Homo sapiens C2orf74 (Uncharacterized protein C2orf74)

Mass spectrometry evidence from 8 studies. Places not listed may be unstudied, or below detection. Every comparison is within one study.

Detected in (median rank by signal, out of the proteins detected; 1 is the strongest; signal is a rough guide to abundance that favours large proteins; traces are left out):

  sperm [rank 1800 of 5000 (3 studies, 1700 to 1900)]

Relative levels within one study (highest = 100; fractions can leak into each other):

  SEM cells 100, PF-382 cells 84, NALM-16 cells 79, PEER cells 76, down to RPMI-8402 cells 25

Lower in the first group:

  human NCI-H1944 lung adenocarcinoma cells | IFN-γ (24 h) vs no IFN-γ, both with PTP4A1 siRNA | 1.3x (n=3)

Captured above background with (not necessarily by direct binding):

  anti-FLAG pull-downs from human HEK293T cells | PPP1CA-FLAG pull-down (non-targeting siRNA) vs empty FLAG vector | quantified only in PPP1CA siCTRL (n=3)
  anti-FLAG pull-downs from human HEK293T cells | PPP1CA-FLAG pull-down (URI1 siRNA) vs empty FLAG vector | quantified only in PPP1CA siURI1 (n=3)

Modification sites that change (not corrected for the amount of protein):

  S146 phosphorylation (A8MZ97): human HaCaT cells | 10% serum (10 min) vs untreated | 3.2x higher (n=4)
  S146 phosphorylation (A8MZ97): human ML-1 cells | 10% serum (10 min) vs untreated | 6.7x higher (n=4)
  S146 phosphorylation (A8MZ97): human OVCAR5 ovarian cancer cells | cisplatin for 24 h vs untreated, V5-CT45 cells | quantified only in CT45 untreated (n=4)